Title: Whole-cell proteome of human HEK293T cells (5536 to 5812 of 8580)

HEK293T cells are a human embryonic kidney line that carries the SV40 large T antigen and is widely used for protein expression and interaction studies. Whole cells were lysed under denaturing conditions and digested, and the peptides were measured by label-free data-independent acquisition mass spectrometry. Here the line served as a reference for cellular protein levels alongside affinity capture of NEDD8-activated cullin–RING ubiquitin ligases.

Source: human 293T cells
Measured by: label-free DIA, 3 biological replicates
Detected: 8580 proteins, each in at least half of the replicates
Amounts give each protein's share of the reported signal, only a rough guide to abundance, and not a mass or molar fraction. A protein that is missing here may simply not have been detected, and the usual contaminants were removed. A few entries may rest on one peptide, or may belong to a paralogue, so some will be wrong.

Guanine nucleotide exchange protein SMCR8 (SMCR8) [Q8TEV9] — 13 ppm
Probable arginine--tRNA ligase, mitochondrial (RARS2) [Q5T160] — 13 ppm
TNFAIP3-interacting protein 1 (TNIP1) [Q15025] — 13 ppm
Phosphatidylinositol 3,4,5-trisphosphate 5-phosphatase 2 (INPPL1) [O15357] — 13 ppm
Zinc finger protein 644 (ZNF644) [Q9H582] — 13 ppm
RING-box protein 2 (RNF7) [Q9UBF6] — 13 ppm
Cyclin-dependent kinase 4 inhibitor C (CDKN2C) [P42773] — 13 ppm
DNA helicase MCM9 (MCM9) [Q9NXL9] — 13 ppm
Glypican-4 (GPC4) [O75487] — 13 ppm
Platelet-derived growth factor receptor beta (PDGFRB) [P09619] — 13 ppm
High affinity copper uptake protein 1 (SLC31A1) [O15431] — 13 ppm
Transcription regulator protein BACH2 (BACH2) [Q9BYV9] — 13 ppm
Cytochrome b5 reductase 4 (CYB5R4) [Q7L1T6] — 13 ppm
Vacuolar protein sorting-associated protein 37A (VPS37A) [Q8NEZ2] — 13 ppm
Ankyrin repeat and SOCS box protein 3 (ASB3) [Q9Y575] — 13 ppm
Mediator of RNA polymerase II transcription subunit 11 (MED11) [Q9P086] — 13 ppm
Transmembrane protein 41B (TMEM41B) [Q5BJD5] — 13 ppm
GDP-Man:Man(3)GlcNAc(2)-PP-Dol alpha-1,2-mannosyltransferase (ALG11) [Q2TAA5] — 13 ppm
Cytosolic carboxypeptidase 1 (AGTPBP1) [Q9UPW5] — 13 ppm
Nuclear factor NF-kappa-B p100 subunit (NFKB2) [Q00653] — 13 ppm
Histone-lysine N-methyltransferase SUV39H1 (SUV39H1) [O43463] — 13 ppm
Zinc finger protein 787 (ZNF787) [Q6DD87] — 13 ppm
Exostosin-like 3 (EXTL3) [O43909] — 13 ppm
F-box only protein 5 (FBXO5) [Q9UKT4] — 13 ppm
Enoyl-CoA hydratase domain-containing protein 3, mitochondrial (ECHDC3) [Q96DC8] — 13 ppm, found in 2 of 3
Required for meiotic nuclear division protein 1 homolog (RMND1) [Q9NWS8] — 13 ppm
N-alpha-acetyltransferase 30 (NAA30) [Q147X3] — 13 ppm
Intraflagellar transport protein 46 homolog (IFT46) [Q9NQC8] — 13 ppm
G protein-coupled receptor associated sorting protein 3 (GPRASP3) [Q6PI77] — 13 ppm
Ras-related protein Rab-2B (RAB2B) [Q8WUD1] — 13 ppm
Beta-1,3-galactosyltransferase 6 (B3GALT6) [Q96L58] — 13 ppm
Leucine-rich repeat-containing protein 57 (LRRC57) [Q8N9N7] — 13 ppm
Palmitoyltransferase ZDHHC13 (ZDHHC13) [Q8IUH4] — 13 ppm
TSC22 domain family protein 3 (TSC22D3) [Q99576] — 13 ppm
H(+)/Cl(-) exchange transporter 7 (CLCN7) [P51798] — 13 ppm
Cell division cycle-associated protein 7 (CDCA7) [Q9BWT1] — 13 ppm
Protein mono-ADP-ribosyltransferase PARP4 (PARP4) [Q9UKK3] — 13 ppm
Ral GTPase-activating protein subunit alpha-1 (RALGAPA1) [Q6GYQ0] — 13 ppm
Protein TASOR 2 (TASOR2) [Q5VWN6] — 13 ppm
Long-chain fatty acid transport protein 6 (SLC27A6) [Q9Y2P4] — 13 ppm
Mitochondrial import inner membrane translocase subunit Tim10 B (TIMM10B) [Q9Y5J6] — 13 ppm
Poliovirus receptor (PVR) [P15151] — 13 ppm
F-box/WD repeat-containing protein 9 (FBXW9) [Q5XUX1] — 13 ppm
Cerebellar degeneration-related protein 2 (CDR2) [Q01850] — 12 ppm
DIS3-like exonuclease 1 (DIS3L) [Q8TF46] — 12 ppm
TOM1-like protein 1 (TOM1L1) [O75674] — 12 ppm
Zinc transporter 7 (SLC30A7) [Q8NEW0] — 12 ppm
Lysophospholipid acyltransferase 5 (LPCAT3) [Q6P1A2] — 12 ppm
Protein unc-13 homolog B (UNC13B) [O14795] — 12 ppm
Tudor domain-containing protein 7 (TDRD7) [Q8NHU6] — 12 ppm
LysM and putative peptidoglycan-binding domain-containing protein 1 (LYSMD1) [Q96S90] — 12 ppm
AP-3 complex subunit sigma-2 (AP3S2) [P59780] — 12 ppm
Ankyrin repeat domain-containing protein 40 (ANKRD40) [Q6AI12] — 12 ppm
Calmodulin-regulated spectrin-associated protein 3 (CAMSAP3) [Q9P1Y5] — 12 ppm
Ankyrin repeat and MYND domain-containing protein 2 (ANKMY2) [Q8IV38] — 12 ppm
KICSTOR complex protein ITFG2 (ITFG2) [Q969R8] — 12 ppm
Serine racemase (SRR) [Q9GZT4] — 12 ppm
Phosphatidylserine synthase 2 (PTDSS2) [Q9BVG9] — 12 ppm
Mitochondrial inner membrane m-AAA protease component paraplegin (SPG7) [Q9UQ90] — 12 ppm
Transducin-like enhancer protein 1 (TLE1) [Q04724] — 12 ppm
Transmembrane protein 41A (TMEM41A) [Q96HV5] — 12 ppm
Uracil phosphoribosyltransferase homolog (UPRT) [Q96BW1] — 12 ppm
Diphthamide biosynthesis protein 3 (DPH3) [Q96FX2] — 12 ppm
Trans-acting T-cell-specific transcription factor GATA-3 (GATA3) [P23771] — 12 ppm
Kinesin-like protein KIF18B (KIF18B) [Q86Y91] — 12 ppm
Cdc42 effector protein 4 (CDC42EP4) [Q9H3Q1] — 12 ppm
Vesicle-associated membrane protein 4 (VAMP4) [O75379] — 12 ppm
DNA fragmentation factor subunit beta (DFFB) [O76075] — 12 ppm
Proto-oncogene c-Rel (REL) [Q04864] — 12 ppm
Zinc finger protein 316 (ZNF316) [A6NFI3] — 12 ppm
Anoctamin-10 (ANO10) [Q9NW15] — 12 ppm
Disintegrin and metalloproteinase domain-containing protein 9 (ADAM9) [Q13443] — 12 ppm
Transmembrane gamma-carboxyglutamic acid protein 4 (PRRG4) [Q9BZD6] — 12 ppm
Acyl-coenzyme A thioesterase 8 (ACOT8) [O14734] — 12 ppm
Protein PET117 homolog, mitochondrial (PET117) [Q6UWS5] — 12 ppm
rRNA N(6)-adenosine-methyltransferase METTL5 (METTL5) [Q9NRN9] — 12 ppm
Neuroblast differentiation-associated protein AHNAK (AHNAK) [Q09666] — 12 ppm
Ubiquitin carboxyl-terminal hydrolase 3 (USP3) [Q9Y6I4] — 12 ppm
Inositol 1,4,5-trisphosphate receptor-interacting protein (ITPRIP) [Q8IWB1] — 12 ppm
Protoporphyrinogen oxidase (PPOX) [P50336] — 12 ppm
Serine/threonine-protein kinase Nek1 (NEK1) [Q96PY6] — 12 ppm
Ribonuclease P/MRP protein subunit POP5 (POP5) [Q969H6] — 12 ppm
DDB1- and CUL4-associated factor 11 (DCAF11) [Q8TEB1] — 12 ppm
ATP synthase mitochondrial F1 complex assembly factor 2 (ATPAF2) [Q8N5M1] — 12 ppm
Terminal uridylyltransferase 4 (TUT4) [Q5TAX3] — 12 ppm
E3 ubiquitin-protein ligase LRSAM1 (LRSAM1) [Q6UWE0] — 12 ppm
Cyclin-dependent kinase 17 (CDK17) [Q00537] — 12 ppm
Protocadherin-7 (PCDH7) [O60245] — 12 ppm
Tumor necrosis factor receptor type 1-associated DEATH domain protein (TRADD) [Q15628] — 12 ppm
A-kinase anchor protein 11 (AKAP11) [Q9UKA4] — 12 ppm
Bromodomain-containing protein 7 (BRD7) [Q9NPI1] — 12 ppm
Cytoplasmic dynein 2 intermediate chain 2 (DYNC2I2) [Q96EX3] — 12 ppm
Complement factor I (CFI) [P05156] — 12 ppm
Autism susceptibility gene 2 protein (AUTS2) [Q8WXX7] — 12 ppm
Protein MANBAL (MANBAL) [Q9NQG1] — 12 ppm
F-box only protein 11 (FBXO11) [Q86XK2] — 12 ppm
Gem-associated protein 7 (GEMIN7) [Q9H840] — 12 ppm
Proto-oncogene tyrosine-protein kinase Src (SRC) [P12931] — 12 ppm
Lymphoid enhancer-binding factor 1 (LEF1) [Q9UJU2] — 12 ppm
Hematopoietic lineage cell-specific protein (HCLS1) [P14317] — 12 ppm
Interferon-related developmental regulator 2 (IFRD2) [Q12894] — 12 ppm
Major centromere autoantigen B (CENPB) [P07199] — 12 ppm
Chromodomain-helicase-DNA-binding protein 2 (CHD2) [O14647] — 12 ppm
Ester hydrolase C11orf54 (C11orf54) [Q9H0W9] — 12 ppm
General transcription factor IIH subunit 5 (GTF2H5) [Q6ZYL4] — 12 ppm
Transcription factor Sp2 (SP2) [Q02086] — 12 ppm
PDZ and LIM domain protein 2 (PDLIM2) [Q96JY6] — 12 ppm
Serine/threonine-protein kinase ULK3 (ULK3) [Q6PHR2] — 12 ppm
E3 ubiquitin-protein ligase RNF5 (RNF5) [Q99942] — 12 ppm
Glutamine--fructose-6-phosphate aminotransferase [isomerizing] 2 (GFPT2) [O94808] — 12 ppm
O-phosphoseryl-tRNA(Sec) selenium transferase (SEPSECS) [Q9HD40] — 12 ppm
Zinc finger protein 121 (ZNF121) [P58317] — 12 ppm
Glycoprotein endo-alpha-1,2-mannosidase (MANEA) [Q5SRI9] — 12 ppm
Mitochondrial fission regulator 1 (MTFR1) [Q15390] — 12 ppm
DnaJ homolog subfamily C member 5 (DNAJC5) [Q9H3Z4] — 12 ppm
Rho GTPase-activating protein 4 (ARHGAP4) [P98171] — 12 ppm
Fanconi anemia group J protein (BRIP1) [Q9BX63] — 12 ppm
Uncharacterized protein C3orf38 (C3orf38) [Q5JPI3] — 12 ppm
Acyl-CoA (8-3)-desaturase (FADS1) [O60427] — 12 ppm
BTB/POZ domain-containing protein KCTD2 (KCTD2) [Q14681] — 12 ppm
LYR motif-containing protein 4 (LYRM4) [Q9HD34] — 12 ppm
Phospholipid-transporting ATPase IA (ATP8A1) [Q9Y2Q0] — 12 ppm
Transport and Golgi organization protein 6 homolog (TANGO6) [Q9C0B7] — 12 ppm
Rab GTPase-binding effector protein 2 (RABEP2) [Q9H5N1] — 12 ppm
CCAAT/enhancer-binding protein gamma (CEBPG) [P53567] — 12 ppm
Syndecan-3 (SDC3) [O75056] — 12 ppm
SAM and SH3 domain-containing protein 3 (SASH3) [O75995] — 12 ppm
TBC1 domain family member 24 (TBC1D24) [Q9ULP9] — 12 ppm
Plakophilin-4 (PKP4) [Q99569] — 12 ppm
Iron-sulfur cluster transfer protein NUBPL (NUBPL) [Q8TB37] — 12 ppm
Rab GTPase-activating protein 1-like (RABGAP1L) [Q5R372] — 12 ppm
E3 ubiquitin-protein ligase KCMF1 (KCMF1) [Q9P0J7] — 12 ppm
ATP-dependent DNA helicase DDX11 (DDX11) [Q96FC9] — 12 ppm
Calmodulin-regulated spectrin-associated protein 1 (CAMSAP1) [Q5T5Y3] — 12 ppm
Band 4.1-like protein 5 (EPB41L5) [Q9HCM4] — 12 ppm
Pituitary tumor-transforming gene 1 protein-interacting protein (PTTG1IP) [P53801] — 12 ppm
Desumoylating isopeptidase 1 (DESI1) [Q6ICB0] — 12 ppm
Homeobox protein PKNOX1 (PKNOX1) [P55347] — 12 ppm
Phenazine biosynthesis-like domain-containing protein (PBLD) [P30039] — 12 ppm
Protein NEDD1 (NEDD1) [Q8NHV4] — 12 ppm
Ankycorbin (RAI14) [Q9P0K7] — 12 ppm
Tumor protein p73 (TP73) [O15350] — 12 ppm
Unconventional myosin-X (MYO10) [Q9HD67] — 12 ppm
Vitamin K-dependent gamma-carboxylase (GGCX) [P38435] — 12 ppm
Junctional adhesion molecule A (F11R) [Q9Y624] — 12 ppm
Proton-coupled zinc antiporter SLC30A1 (SLC30A1) [Q9Y6M5] — 12 ppm
Protein phosphatase 1E (PPM1E) [Q8WY54] — 12 ppm
rRNA methyltransferase 2, mitochondrial (MRM2) [Q9UI43] — 12 ppm
SLAIN motif-containing protein 1 (SLAIN1) [Q8ND83] — 12 ppm
Phagosome assembly factor 1 (PHAF1) [Q9BSU1] — 12 ppm
Interleukin-13 receptor subunit alpha-2 (IL13RA2) [Q14627] — 12 ppm
eIF-2-alpha kinase GCN2 (EIF2AK4) [Q9P2K8] — 12 ppm
Arsenite methyltransferase (AS3MT) [Q9HBK9] — 12 ppm
TGF-beta receptor type-1 (TGFBR1) [P36897] — 12 ppm
Tubulin polyglutamylase complex subunit 1 (TPGS1) [Q6ZTW0] — 12 ppm
Coiled-coil domain-containing protein 85B (CCDC85B) [Q15834] — 12 ppm
Putative EP400-like protein (EP400P1) [Q6ZTU2] — 12 ppm
Polyhomeotic-like protein 3 (PHC3) [Q8NDX5] — 12 ppm
Gap junction alpha-1 protein (GJA1) [P17302] — 12 ppm
Protein phosphatase 1 regulatory subunit 14C (PPP1R14C) [Q8TAE6] — 12 ppm
Inverted formin-2 (INF2) [Q27J81] — 12 ppm
Gamma-interferon-inducible lysosomal thiol reductase (IFI30) [P13284] — 12 ppm
Tetraspanin-13 (TSPAN13) [O95857] — 12 ppm
Metal-response element-binding transcription factor 2 (MTF2) [Q9Y483] — 12 ppm
TLE family member 5 (TLE5) [Q08117] — 12 ppm
Thymosin beta-4 (TMSB4X) [P62328] — 12 ppm
High mobility group nucleosome-binding domain-containing protein 4 (HMGN4) [O00479] — 12 ppm
Signal peptide peptidase-like 2A (SPPL2A) [Q8TCT8] — 12 ppm
All trans-polyprenyl-diphosphate synthase PDSS2 (PDSS2) [Q86YH6] — 12 ppm
Engulfment and cell motility protein 1 (ELMO1) [Q92556] — 12 ppm
Muscleblind-like protein 3 (MBNL3) [Q9NUK0] — 12 ppm
rRNA-processing protein FCF1 homolog (FCF1) [Q9Y324] — 12 ppm
MAP kinase-interacting serine/threonine-protein kinase 1 (MKNK1) [Q9BUB5] — 12 ppm
Sp110 nuclear body protein (SP110) [Q9HB58] — 12 ppm
Zinc finger CCHC domain-containing protein 2 (ZCCHC2) [Q9C0B9] — 12 ppm
Protein phosphatase 1 regulatory subunit 14A (PPP1R14A) [Q96A00] — 12 ppm
Transcription initiation factor TFIID subunit 1 (TAF1) [P21675] — 12 ppm
Probable N-acetyltransferase 14 (NAT14) [Q8WUY8] — 12 ppm
Guanine nucleotide-binding protein G(q) subunit alpha (GNAQ) [P50148] — 12 ppm
INO80 complex subunit C (INO80C) [Q6PI98] — 12 ppm
Synaptophysin (SYP) [P08247] — 12 ppm
Mitochondrial 2-oxodicarboxylate carrier (SLC25A21) [Q9BQT8] — 12 ppm
TSC22 domain family protein 2 (TSC22D2) [O75157] — 12 ppm
Cytochrome c oxidase subunit 7A2-like, mitochondrial (COX7A2L) [O14548] — 12 ppm
Transcription factor Jun (JUN) [P05412] — 12 ppm
Glucose-induced degradation protein 4 homolog (GID4) [Q8IVV7] — 12 ppm
Threonine--tRNA ligase 2, cytoplasmic (TARS3) [A2RTX5] — 12 ppm
Anoctamin-6 (ANO6) [Q4KMQ2] — 12 ppm
UBX domain-containing protein 2B (UBXN2B) [Q14CS0] — 12 ppm
Protein PALS1 (PALS1) [Q8N3R9] — 11 ppm
Short-chain specific acyl-CoA dehydrogenase, mitochondrial (ACADS) [P16219] — 11 ppm
Uroporphyrinogen-III synthase (Mgu) [P10746] — 11 ppm
E3 ubiquitin-protein ligase makorin-1 (MKRN1) [Q9UHC7] — 11 ppm
MRN complex-interacting protein (MRNIP) [Q6NTE8] — 11 ppm
Nucleoside diphosphate kinase 3 (NME3) [Q13232] — 11 ppm
Structure-specific endonuclease subunit EME1 (EME1) [Q96AY2] — 11 ppm
Phosphatidylinositol 3-kinase regulatory subunit alpha (PIK3R1) [P27986] — 11 ppm
Ubiquitin-associated domain-containing protein 1 (UBAC1) [Q9BSL1] — 11 ppm
tRNA (carboxymethyluridine(34)-5-O)-methyltransferase ALKBH8 (ALKBH8) [Q96BT7] — 11 ppm
Synergin gamma (SYNRG) [Q9UMZ2] — 11 ppm
Cyclic AMP-dependent transcription factor ATF-7 (ATF7) [P17544] — 11 ppm
Lymphocyte function-associated antigen 3 (CD58) [P19256] — 11 ppm
Constitutive coactivator of PPAR-gamma-like protein 2 (FAM120C) [Q9NX05] — 11 ppm
Anaphase-promoting complex subunit 13 (ANAPC13) [Q9BS18] — 11 ppm
Inositol polyphosphate-5-phosphatase A (INPP5A) [Q14642] — 11 ppm
Zinc finger protein 592 (ZNF592) [Q92610] — 11 ppm
Dynamin-binding protein (DNMBP) [Q6XZF7] — 11 ppm
Histone-lysine N-methyltransferase NSD3 (NSD3) [Q9BZ95] — 11 ppm
Rabenosyn-5 (RBSN) [Q9H1K0] — 11 ppm
Homeobox protein Hox-D11 (HOXD11) [P31277] — 11 ppm
E3 ubiquitin-protein ligase UBR1 (UBR1) [Q8IWV7] — 11 ppm
Paxillin (PXN) [A0A1B0GTU4] — 11 ppm
Pygopus homolog 2 (PYGO2) [Q9BRQ0] — 11 ppm
PAX-interacting protein 1 (PAXIP1) [Q6ZW49] — 11 ppm
N-alpha-acetyltransferase 40 (NAA40) [Q86UY6] — 11 ppm
BCL2/adenovirus E1B 19 kDa protein-interacting protein 3-like (BNIP3L) [O60238] — 11 ppm
Ras-related protein Rab-11A (RAB11A) [P62491] — 11 ppm
Autophagy protein 5 (ATG5) [Q9H1Y0] — 11 ppm
SH3 domain-containing protein 19 (SH3D19) [Q5HYK7] — 11 ppm
Nuclear factor related to kappa-B-binding protein (NFRKB) [Q6P4R8] — 11 ppm
Protein O-mannose kinase (POMK) [Q9H5K3] — 11 ppm
Glutathione S-transferase Mu 4 (GSTM4) [Q03013] — 11 ppm
Alpha-ketoglutarate-dependent dioxygenase alkB homolog 4 (ALKBH4) [Q9NXW9] — 11 ppm
TCF3 fusion partner (TFPT) [P0C1Z6] — 11 ppm
Integral membrane protein 2B (ITM2B) [Q9Y287] — 11 ppm
Serine/threonine-protein kinase STK11 (STK11) [Q15831] — 11 ppm
Protein FAM118B (FAM118B) [Q9BPY3] — 11 ppm
Calcium-binding and coiled-coil domain-containing protein 2 (CALCOCO2) [Q13137] — 11 ppm
12S rRNA N(4)-cytidine methyltransferase METTL15 (METTL15) [A6NJ78] — 11 ppm
Tumor necrosis factor alpha-induced protein 2 (TNFAIP2) [Q03169] — 11 ppm
Agrin (AGRN) [O00468] — 11 ppm
Ribonuclease H1 (RNASEH1) [O60930] — 11 ppm
E3 ubiquitin-protein ligase ZFP91 (ZFP91) [Q96JP5] — 11 ppm
CXXC-type zinc finger protein 1 (CXXC1) [Q9P0U4] — 11 ppm
E3 ubiquitin-protein ligase RNF4 (RNF4) [P78317] — 11 ppm
Transcriptional adapter 3 (TADA3) [O75528] — 11 ppm
Cadherin-1 (CDH1) [P12830] — 11 ppm
tRNA pseudouridine(38/39) synthase (PUS3) [Q9BZE2] — 11 ppm
FIGNL1-interacting regulator of recombination and mitosis (FIRRM) [Q9NSG2] — 11 ppm
ETS domain-containing transcription factor ERF (ERF) [P50548] — 11 ppm
Transmembrane emp24 domain-containing protein 3 (TMED3) [Q9Y3Q3] — 11 ppm
Transcription factor 12 (TCF12) [Q99081] — 11 ppm
Tyrosine-protein phosphatase non-receptor type 2 (PTPN2) [P17706] — 11 ppm
Tetratricopeptide repeat protein 39C (TTC39C) [Q8N584] — 11 ppm
GTP-binding protein 8 (GTPBP8) [Q8N3Z3] — 11 ppm
Adenosine deaminase (ADA) [P00813] — 11 ppm
Trafficking protein particle complex subunit 6B (TRAPPC6B) [Q86SZ2] — 11 ppm
Forkhead box protein P3 (FOXP3) [Q9BZS1] — 11 ppm, found in 2 of 3
NmrA-like family domain-containing protein 1 (NMRAL1) [Q9HBL8] — 11 ppm
N-myc-interactor (NMI) [Q13287] — 11 ppm
F-box/LRR-repeat protein 15 (FBXL15) [Q9H469] — 11 ppm
F-actin-uncapping protein LRRC16A (CARMIL1) [Q5VZK9] — 11 ppm
HLA class I histocompatibility antigen, B alpha chain (HLA-B) [P01889] — 11 ppm
E3 ubiquitin-protein ligase RNF146 (RNF146) [Q9NTX7] — 11 ppm
Protein yippee-like 5 (YPEL5) [P62699] — 11 ppm
ER degradation-enhancing alpha-mannosidase-like protein 1 (EDEM1) [Q92611] — 11 ppm
Prostaglandin E synthase (PTGES) [O14684] — 11 ppm
Gamma-tubulin complex component 5 (TUBGCP5) [Q96RT8] — 11 ppm
Pro-neuropeptide Y (NPY) [P01303] — 11 ppm
Aryl hydrocarbon receptor nuclear translocator (ARNT) [P27540] — 11 ppm
Zinc finger protein 384 (ZNF384) [Q8TF68] — 11 ppm
Polyisoprenoid diphosphate/phosphate phosphohydrolase PLPP6 (PLPP6) [Q8IY26] — 11 ppm
Myocardin-related transcription factor B (MRTFB) [Q9ULH7] — 11 ppm
Transmembrane protein 47 (TMEM47) [Q9BQJ4] — 11 ppm
Protein THEMIS (THEMIS) [Q8N1K5] — 11 ppm
MIT domain-containing protein 1 (MITD1) [Q8WV92] — 11 ppm
Kinesin-like protein KIF1C (KIF1C) [O43896] — 11 ppm
Cyclin-dependent kinase 16 (CDK16) [Q00536] — 11 ppm
Microsomal glutathione S-transferase 1 (MGST1) [P10620] — 11 ppm
Glypican-3 (GPC3) [P51654] — 11 ppm
Bifunctional peptidase and arginyl-hydroxylase JMJD5 (KDM8) [Q8N371] — 11 ppm
Small ribosomal subunit protein bS21m (MRPS21) [P82921] — 11 ppm
DNA helicase B (HELB) [Q8NG08] — 11 ppm
Frizzled-7 (FZD7/FZD2) [O75084] — 11 ppm
BCAS3 microtubule associated cell migration factor (BCAS3) [Q9H6U6] — 11 ppm
Protein YAE1 homolog (YAE1) [Q9NRH1] — 11 ppm
Triple functional domain protein (TRIO) [O75962] — 11 ppm